Glycine max Protoporphyrinogen oxidase (LOC100810190)

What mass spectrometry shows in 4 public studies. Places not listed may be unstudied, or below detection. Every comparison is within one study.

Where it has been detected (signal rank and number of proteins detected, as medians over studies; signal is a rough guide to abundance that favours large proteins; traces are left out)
leaf  no. 530 of 1900 (3 studies, 320 to 1200)
root  no. 2100 of 5500 (1 study)

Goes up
low phosphate vs high phosphate [first trifoliate leaves of soybean (Williams 82) seedlings grown hydroponically]: 1.8× (n=3)